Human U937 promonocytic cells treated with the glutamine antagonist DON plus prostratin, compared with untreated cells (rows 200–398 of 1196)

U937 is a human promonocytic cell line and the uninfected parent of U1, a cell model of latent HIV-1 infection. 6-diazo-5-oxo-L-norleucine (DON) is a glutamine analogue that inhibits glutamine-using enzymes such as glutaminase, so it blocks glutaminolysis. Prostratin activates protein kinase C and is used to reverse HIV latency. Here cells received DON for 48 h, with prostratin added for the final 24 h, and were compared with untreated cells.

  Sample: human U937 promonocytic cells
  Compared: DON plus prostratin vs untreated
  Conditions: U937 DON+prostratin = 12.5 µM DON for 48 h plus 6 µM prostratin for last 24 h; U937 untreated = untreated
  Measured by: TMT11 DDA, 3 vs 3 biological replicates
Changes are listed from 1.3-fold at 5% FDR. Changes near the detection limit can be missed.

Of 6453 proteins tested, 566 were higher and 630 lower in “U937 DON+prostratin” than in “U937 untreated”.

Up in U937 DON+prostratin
symbol	name	factor
AK3	GTP:AMP phosphotransferase AK3, mitochondrial	1.6-fold
TMX3	Protein disulfide-isomerase TMX3	1.6-fold
RRM2	Ribonucleoside-diphosphate reductase subunit M2	1.6-fold
PARP9	Protein mono-ADP-ribosyltransferase PARP9	1.6-fold
ALG5	Dolichyl-phosphate beta-glucosyltransferase	1.6-fold
LAMP1	Lysosome-associated membrane glycoprotein 1	1.6-fold
ECM1	Extracellular matrix protein 1	1.6-fold
MPDU1	Mannose-P-dolichol utilization defect 1 protein	1.6-fold
FAAH	Fatty-acid amide hydrolase 1	1.6-fold
PRKCSH	Glucosidase 2 subunit beta	1.6-fold
RAB29	Ras-related protein Rab-7L1	1.6-fold
ECI1	Enoyl-CoA delta isomerase 1, mitochondrial	1.6-fold
CDCA5	Sororin	1.6-fold
CISD2	CDGSH iron-sulfur domain-containing protein 2	1.6-fold
TRAF1	TNF receptor-associated factor 1	1.6-fold
ARHGAP27	Rho GTPase-activating protein 27	1.6-fold
RFC1	Replication factor C subunit 1	1.6-fold
CGAS	Cyclic GMP-AMP synthase	1.6-fold
SEC61B	Protein transport protein Sec61 subunit beta	1.6-fold
GHDC	GH3 domain-containing protein	1.6-fold
DHRS7	Dehydrogenase/reductase SDR family member 7	1.6-fold
MAFF	Transcription factor MafF	1.6-fold
AGPAT3	1-acyl-sn-glycerol-3-phosphate acyltransferase gamma	1.6-fold
HSD17B11	Estradiol 17-beta-dehydrogenase 11	1.6-fold
CCPG1	Cell cycle progression protein 1	1.6-fold
SCCPDH	Saccharopine dehydrogenase-like oxidoreductase	1.5-fold
DDAH2	Putative hydrolase DDAH2	1.5-fold
DNAJC19	Mitochondrial import inner membrane translocase subunit TIM14	1.5-fold
CDS2	Phosphatidate cytidylyltransferase 2	1.5-fold
SLC12A6	Solute carrier family 12 member 6	1.5-fold
PHGDH	D-3-phosphoglycerate dehydrogenase	1.5-fold
ACAD8	Isobutyryl-CoA dehydrogenase, mitochondrial	1.5-fold
SEC61A1	Protein transport protein Sec61 subunit alpha isoform 1	1.5-fold
SRBD1	S1 RNA-binding domain-containing protein 1	1.5-fold
FFAR2	Free fatty acid receptor 2	1.5-fold
DHRS1	Dehydrogenase/reductase SDR family member 1	1.5-fold
DAD1	Dolichyl-diphosphooligosaccharide--protein glycosyltransferase subunit DAD1	1.5-fold
BCKDHB	2-oxoisovalerate dehydrogenase subunit beta, mitochondrial	1.5-fold
ABHD5	1-acylglycerol-3-phosphate O-acyltransferase ABHD5	1.5-fold
TMED10	Transmembrane emp24 domain-containing protein 10	1.5-fold
CYB5B	Cytochrome b5 type B	1.5-fold
SFXN3	Sideroflexin-3	1.5-fold
KIFC1	Kinesin-like protein KIFC1	1.5-fold
ESCO2	N-acetyltransferase ESCO2	1.5-fold
SPCS2	Signal peptidase complex subunit 2	1.5-fold
ICAM1	Intercellular adhesion molecule 1	1.5-fold
MTRES1	Mitochondrial transcription rescue factor 1	1.5-fold
SAMM50	Sorting and assembly machinery component 50 homolog	1.5-fold
GNA13	Guanine nucleotide-binding protein subunit alpha-13	1.5-fold
HSDL1	Inactive hydroxysteroid dehydrogenase-like protein 1	1.5-fold
SUN2	SUN domain-containing protein 2	1.5-fold
TP53RK	EKC/KEOPS complex subunit TP53RK	1.5-fold
ICMT	Protein-S-isoprenylcysteine O-methyltransferase	1.5-fold
TOP2B	DNA topoisomerase 2-beta	1.5-fold
CHD2	Chromodomain-helicase-DNA-binding protein 2	1.5-fold
HLA-A	HLA class I histocompatibility antigen, A alpha chain	1.5-fold
ERGIC1	Endoplasmic reticulum-Golgi intermediate compartment protein 1	1.5-fold
SEC11C	Signal peptidase complex catalytic subunit SEC11C	1.5-fold
DGKE	Diacylglycerol kinase epsilon	1.5-fold
VKORC1L1	Vitamin K epoxide reductase complex subunit 1-like protein 1	1.5-fold
TMEM97	Sigma intracellular receptor 2	1.5-fold
OGT	UDP-N-acetylglucosamine--peptide N-acetylglucosaminyltransferase 110 kDa subunit	1.5-fold
SMPD4	Sphingomyelin phosphodiesterase 4	1.5-fold
HLA-B	HLA class I histocompatibility antigen, B alpha chain	1.5-fold
CCDC127	Coiled-coil domain-containing protein 127	1.5-fold
TMEM147	BOS complex subunit TMEM147	1.5-fold
CNP	2',3'-cyclic-nucleotide 3'-phosphodiesterase	1.5-fold
AMOTL2	Angiomotin-like protein 2	1.5-fold
ZMPSTE24	CAAX prenyl protease 1 homolog	1.5-fold
TMX1	Thioredoxin-related transmembrane protein 1	1.5-fold
VRK1	Serine/threonine-protein kinase VRK1	1.5-fold
MYBL2	Myb-related protein B	1.5-fold
LMAN2L	VIP36-like protein	1.5-fold
POR	NADPH--cytochrome P450 reductase	1.5-fold
MLEC	Malectin	1.5-fold
RRAS	Ras-related protein R-Ras	1.5-fold
CAMK1	Calcium/calmodulin-dependent protein kinase type 1	1.5-fold
DBT	Lipoamide acyltransferase component of branched-chain alpha-keto acid dehydrogenase complex, mitochondrial	1.5-fold
ETFB	Electron transfer flavoprotein subunit beta	1.5-fold
KIF23	Kinesin-like protein KIF23	1.5-fold
EIF1B	Eukaryotic translation initiation factor 1b	1.5-fold
SSR1	Translocon-associated protein subunit alpha	1.5-fold
GPR180	Integral membrane protein GPR180	1.5-fold
CERS2	Ceramide synthase 2	1.5-fold
GLIPR2	Golgi-associated plant pathogenesis-related protein 1	1.5-fold
EPDR1	Mammalian ependymin-related protein 1	1.5-fold
CANX	Calnexin	1.5-fold
RIGI	Antiviral innate immune response receptor RIG-I	1.5-fold
SEC11A	Signal peptidase complex catalytic subunit SEC11A	1.5-fold
EXOG	Nuclease EXOG, mitochondrial	1.5-fold
MGAT5	Alpha-1,6-mannosylglycoprotein 6-beta-N-acetylglucosaminyltransferase A	1.5-fold
NDUFAF3	NADH dehydrogenase [ubiquinone] 1 alpha subcomplex assembly factor 3	1.5-fold
NRM	Nurim	1.5-fold
BRI3BP	BRI3-binding protein	1.5-fold
PIGG	GPI ethanolamine phosphate transferase 2, catalytic subunit	1.5-fold
AIFM1	Apoptosis-inducing factor 1, mitochondrial	1.5-fold
CASC3	Protein CASC3	1.5-fold
HACD3	Very-long-chain (3R)-3-hydroxyacyl-CoA dehydratase 3	1.5-fold
CEPT1	Choline/ethanolaminephosphotransferase 1	1.5-fold
TUBB4A	Tubulin beta-4A chain	1.5-fold

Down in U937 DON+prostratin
gene	protein name	factor
GATAD2B	Transcriptional repressor p66-beta	1.8-fold
BACH1	Transcription regulator protein BACH1	1.8-fold
RPL19	Large ribosomal subunit protein eL19	1.8-fold
ZFAND3	AN1-type zinc finger protein 3	1.8-fold
DEPTOR	DEP domain-containing mTOR-interacting protein	1.8-fold
RBM3	RNA-binding protein 3	1.8-fold
TMSB10	Thymosin beta-10	1.8-fold
NXF3	Nuclear RNA export factor 3	1.8-fold
TNFSF13B	Tumor necrosis factor ligand superfamily member 13B	1.8-fold
SSH2	Protein phosphatase Slingshot homolog 2	1.8-fold
DHPS	Deoxyhypusine synthase	1.8-fold
ARL6IP4	ADP-ribosylation factor-like protein 6-interacting protein 4	1.8-fold
SIGLEC12	Sialic acid-binding Ig-like lectin 12	1.8-fold
DSP	Desmoplakin	1.8-fold
WDR46	WD repeat-containing protein 46	1.8-fold
NACA2	Nascent polypeptide-associated complex subunit alpha-2	1.8-fold
CENPH	Centromere protein H	1.8-fold
MRC2	C-type mannose receptor 2	1.8-fold
GNL2	Nucleolar GTP-binding protein 2	1.8-fold
AGXT2	Alanine--glyoxylate aminotransferase 2, mitochondrial	1.8-fold
DNTTIP2	Deoxynucleotidyltransferase terminal-interacting protein 2	1.8-fold
PSEN1	Presenilin-1	1.8-fold
CCDC12	Coiled-coil domain-containing protein 12	1.8-fold
SLC7A5	Large neutral amino acids transporter small subunit 1	1.8-fold
SHKBP1	SH3KBP1-binding protein 1	1.8-fold
CCDC117	Coiled-coil domain-containing protein 117	1.8-fold
VAMP8	Vesicle-associated membrane protein 8	1.7-fold
DDX56	Probable ATP-dependent RNA helicase DDX56	1.7-fold
NOPCHAP1	NOP protein chaperone 1	1.7-fold
RPS24	Small ribosomal subunit protein eS24	1.7-fold
SLC4A7	Sodium bicarbonate cotransporter 3	1.7-fold
IGFBP7	Insulin-like growth factor-binding protein 7	1.7-fold
TIPIN	TIMELESS-interacting protein	1.7-fold
WWP1	NEDD4-like E3 ubiquitin-protein ligase WWP1	1.7-fold
ZFAND5	AN1-type zinc finger protein 5	1.7-fold
NOL6	Nucleolar protein 6	1.7-fold
MLLT1	Protein ENL	1.7-fold
TRIAP1	TP53-regulated inhibitor of apoptosis 1	1.7-fold
LYSMD2	LysM and putative peptidoglycan-binding domain-containing protein 2	1.7-fold
C9orf78	Splicing factor C9orf78	1.7-fold
PLK1	Serine/threonine-protein kinase PLK1	1.7-fold
SLIRP	SRA stem-loop-interacting RNA-binding protein, mitochondrial	1.7-fold
CCDC150	Coiled-coil domain-containing protein 150	1.7-fold
SSBP3	Single-stranded DNA-binding protein 3	1.7-fold
HMMR	Hyaluronan mediated motility receptor	1.7-fold
RPS19	Small ribosomal subunit protein eS19	1.7-fold
PSME3IP1	PSME3-interacting protein	1.7-fold
SMNDC1	Survival of motor neuron-related-splicing factor 30	1.7-fold
PLIN3	Perilipin-3	1.7-fold
KPNA2	Importin subunit alpha-1	1.7-fold
GLUL	Glutamine synthetase	1.7-fold
CAPRIN1	Caprin-1	1.7-fold
CHCHD2	Coiled-coil-helix-coiled-coil-helix domain-containing protein 2	1.7-fold
FSAF1	40S small subunit processome assembly factor 1	1.7-fold
OGA	Protein O-GlcNAcase	1.7-fold
GPATCH4	G patch domain-containing protein 4	1.7-fold
SATB1	DNA-binding protein SATB1	1.7-fold
CCDC137	Coiled-coil domain-containing protein 137	1.7-fold
RRP12	RRP12-like protein	1.7-fold
SLX9	Ribosome biogenesis protein SLX9 homolog	1.7-fold
CAMKK2	Calcium/calmodulin-dependent protein kinase kinase 2	1.7-fold
BRD2	Bromodomain-containing protein 2	1.7-fold
MAF1	Repressor of RNA polymerase III transcription MAF1 homolog	1.7-fold
GSDMA	Gasdermin-A	1.7-fold
TCF12	Transcription factor 12	1.6-fold
CHURC1	Protein Churchill	1.6-fold
DCAF13	DDB1- and CUL4-associated factor 13	1.6-fold
RPS13	Small ribosomal subunit protein uS15	1.6-fold
COX17	Cytochrome c oxidase copper chaperone	1.6-fold
DCAF1	DDB1- and CUL4-associated factor 1	1.6-fold
DOP1A	Protein DOP1A	1.6-fold
NET1	Neuroepithelial cell-transforming gene 1 protein	1.6-fold
CHEK1	Serine/threonine-protein kinase Chk1	1.6-fold
ZNF609	Zinc finger protein 609	1.6-fold
CFDP1	Craniofacial development protein 1	1.6-fold
ATP2B2	Plasma membrane calcium-transporting ATPase 2	1.6-fold
SCOC	Short coiled-coil protein	1.6-fold
FAM32A	Protein FAM32A	1.6-fold
AHNAK2	Protein AHNAK2	1.6-fold
EIF4B	Eukaryotic translation initiation factor 4B	1.6-fold
CCDC32	Coiled-coil domain-containing protein 32	1.6-fold
CDK2AP2	Cyclin-dependent kinase 2-associated protein 2	1.6-fold
RPL13	Large ribosomal subunit protein eL13	1.6-fold
TAF15	TATA-binding protein-associated factor 2N	1.6-fold
ESF1	ESF1 homolog	1.6-fold
HENMT1	Small RNA 2'-O-methyltransferase	1.6-fold
CWC15	Spliceosome-associated protein CWC15 homolog	1.6-fold
RPS9	Small ribosomal subunit protein uS4	1.6-fold
PHF23	PHD finger protein 23	1.6-fold
LIMA1	LIM domain and actin-binding protein 1	1.6-fold
NTAQ1	Protein N-terminal glutamine amidohydrolase	1.6-fold
GHITM	Growth hormone-inducible transmembrane protein	1.6-fold
RASSF4	Ras association domain-containing protein 4	1.6-fold
BOD1L1	Biorientation of chromosomes in cell division protein 1-like 1	1.6-fold
CETN3	Centrin-3	1.6-fold
FCGRT	IgG receptor FcRn large subunit p51	1.6-fold
ARG1	Arginase-1	1.6-fold
ZC3H11B	Zinc finger CCCH domain-containing protein 11B	1.6-fold
ARFGAP2	ADP-ribosylation factor GTPase-activating protein 2	1.6-fold